LOC100801677, Short-chain dehydrogenase/reductase, Glycine max [K7KC62]

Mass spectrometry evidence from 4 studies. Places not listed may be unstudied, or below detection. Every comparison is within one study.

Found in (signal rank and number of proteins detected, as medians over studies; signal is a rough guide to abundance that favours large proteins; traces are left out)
* alternative protein food: #1100 of 4300 (1 study)
* leaf: #1100 of 1900 (3 studies, 1000 to 1600)

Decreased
* low phosphate vs high phosphate — first trifoliate leaves of soybean (Williams 82) seedlings grown hydroponically — 1.8-fold (n=3)